maeB NADP-dependent malic enzyme, Escherichia coli [P76558]

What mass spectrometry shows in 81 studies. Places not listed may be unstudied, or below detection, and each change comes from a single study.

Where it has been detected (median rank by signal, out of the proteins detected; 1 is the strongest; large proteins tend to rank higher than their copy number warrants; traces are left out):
  cultured cells (Escherichia coli with Piromyces finnis) — #130 of 1600 (1 study)
  biofilm — #220 of 2100 (2 studies, 110 to 330)
  cultured cells — #230 of 1700 (66 studies, middle half 160 to 420)
  cultured cells (Escherichia coli with Escherichia virus T7) — #340 of 2700 (1 study)
  adhered cells — #290 of 1000 (1 study)
  cultured cells (Escherichia coli with Escherichia phage hildybeyeler) — #530 of 2400 (1 study)
  cultured cells (Escherichia coli with Eggerthella lenta) — #510 of 1300 (1 study)
  SNU-C5 cells (Homo sapiens with Escherichia coli) — #5200 of 9100 (1 study)

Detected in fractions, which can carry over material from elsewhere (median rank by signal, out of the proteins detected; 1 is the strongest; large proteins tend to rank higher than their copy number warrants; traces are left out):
  cultured cells, soluble high molecular weight fraction — #140 of 1800 (1 study)
  cultured cells, inclusion bodies — #150 of 1100 (1 study)
  culture medium (Escherichia phage lambda with Escherichia coli) — #180 of 1500 (1 study)
  cultured cells, 20S particles — #210 of 1100 (1 study)
  cultured cells, soluble fraction — #310 of 2100 (1 study)
  cultured cells, membrane vesicles, gradient fraction 2 — #190 of 760 (1 study)
  cultured cells, Tris-soluble fraction — #200 of 830 (1 study)
  cultured cells, insoluble fraction — #270 of 1100 (1 study)
  cultured cells, 30S ribosomal particles — #280 of 1000 (1 study)
  cultured cells, 40S particles — #280 of 1000 (1 study)
  cultured cells, membrane vesicles, gradient fraction 10 — #310 of 1100 (1 study)
  cultured cells, membrane vesicles — #360 of 1500 (1 study)
  cultured cells, membrane vesicles, gradient fraction 8 — #470 of 2000 (1 study)

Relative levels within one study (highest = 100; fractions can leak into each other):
  fractions of cultured cells: membrane vesicles, gradient fraction 2 100, membrane vesicles 77, membrane vesicles, gradient fraction 8 73, membrane vesicles, gradient fraction 10 64, down to membrane vesicles, gradient fraction 4 34
  fractions of cultured cells: Tris-soluble fraction 100, Tris/Triton X-100-soluble fraction 4

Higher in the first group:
  Escherichia coli MG1655 cells grown in LB; dnaKJ deletion vs wild type: 1.8x (n=2)
  Escherichia coli MG1655 cells grown in LB; dnaKJ and lon deletion vs wild type: 2.1x (n=2)
  Escherichia coli BW25113 cultures carrying the pMW118 vector; ssrA deletion vs wild type, both with pMW118 vector: 1.5x (n=3)
  uropathogenic Escherichia coli CFT073 cells grown in MOPS glucose minimal medium; aerobic vs anaerobic growth, wild type: 1.7x (n=3)
  Escherichia coli K-12 MG1655 cells grown in MOPS glucose minimal medium; aerobic vs anaerobic growth, wild type: 1.5x (n=3)
  Escherichia coli K-12 DH5α cells grown in M9LB medium; exponential phase vs lag phase: 1.3x (n=3)
  Escherichia coli BW25113 cells grown anaerobically in LB with nitrate; mnmA deletion vs wild type: 2x (n=3)
  Escherichia coli K-12 MG1655 cultures in minimal medium; 0.45 mM glyphosate from start (chronic) vs vehicle control: 1.6x (n=3)
  engineered formatotrophic Escherichia coli K4 strains; K4M* strain vs K4e parental strain: 1.5x (n=3)
  engineered formatotrophic Escherichia coli K4 strains; evolved K4Me1 vs K4e parental strain: 1.8x (n=3)
  engineered formatotrophic Escherichia coli K4 strains; evolved K4Me2 vs K4e parental strain: 1.6x (n=3)
  human SNU-C5 colorectal cancer cells; EPEC-0 infection (2 h) vs uninfected: 12x (n=2)
  human SNU-C5 colorectal cancer cells; EPEC-1 infection (2 h) vs uninfected: 72x (n=2)
  human SNU-C5 colorectal cancer cells; EPEC-2 infection (2 h) vs uninfected: 50x (n=2)
  human SNU-C5 colorectal cancer cells; EPEC-1 TirAA infection (2 h) vs uninfected: 82x (n=2)

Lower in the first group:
  Escherichia coli cells; pta mutant vs wild type: 2.1x (n=3)
  Escherichia coli K-12 cells; editing-deficient IleRS vs wild-type IleRS, both with clpB deletion and norvaline added: 1.5x (n=4)
  Escherichia coli K-12 cells growing in LB; 90 min outgrowth vs stationary phase (0 min): 3.2x (n=2)
  Escherichia coli ATCC 25922 grown to early stationary phase in Mueller-Hinton broth; nitroxoline-resistant mutant M1 vs wild type: 2.2x (n=4)
  Escherichia coli ATCC 25922 grown to early stationary phase in Mueller-Hinton broth; nitroxoline-resistant mutant M7 vs wild type: 2.3x (n=4)
  Escherichia coli ATCC 25922 grown to early stationary phase in Mueller-Hinton broth; nitroxoline-resistant mutant M10 vs wild type: 7.6x (n=4)
  Escherichia coli K-12 MG1655 cultures; lon E240K suppressor vs rnpA49 parent, both at 30 C: 1.4x (n=2)
  Escherichia coli K-12 MG1655 cultures; lon E240K suppressor vs rnpA49 parent, both at 40 C: 1.7x (n=2)
  Escherichia coli K-12 MG1655 cultures; 5x rnpA49 amplification vs rnpA49 parent, both at 40 C: 1.3x (n=2)
  Escherichia coli ATCC 25922 cells grown in LB to early stationary phase; corramycin (0.125x MIC) vs DMSO: 2.9x (n=4)
  Escherichia coli cells grown in M9 minimal medium; strain LY177 vs strain BW25113, both in glucose: 2.3x (n=3)

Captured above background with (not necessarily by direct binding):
  streptavidin pull-downs from wild-type Escherichia coli cell lysate; Ap3A photoaffinity probe with UV vs beads only: 7.5x (n=3)
  streptavidin pull-downs from wild-type Escherichia coli cell lysate; Ap3A photoaffinity probe vs control compound con-1: 8.8x (n=3)
  streptavidin pull-downs from wild-type Escherichia coli cell lysate; Ap4A photoaffinity probe with UV vs beads only: 30x (n=3)
  streptavidin pull-downs from wild-type Escherichia coli cell lysate; Ap4A photoaffinity probe vs control compound con-1: 36x (n=3)
  streptavidin pull-downs from wild-type Escherichia coli cell lysate; Ap4A photoaffinity probe with UV vs without UV: 21x (n=3)
  probe-labelled proteins enriched from live Escherichia coli K12 ΔpdxJ cells; PL5 probe enrichment vs DMSO: 2x (n=3)
  probe-labelled proteins enriched from live Escherichia coli K12 ΔpdxJ cells; PL8 probe enrichment vs DMSO: 2x (n=3)

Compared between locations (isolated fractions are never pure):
  Escherichia coli K-12 MG1655 cells grown in LB to early stationary phase; Tris/Triton X-100-soluble fraction vs Tris-soluble fraction: 17x lower (n=3)
  Escherichia coli cultured cells; outer membrane vesicles vs parent whole bacteria: 10x lower (n=3)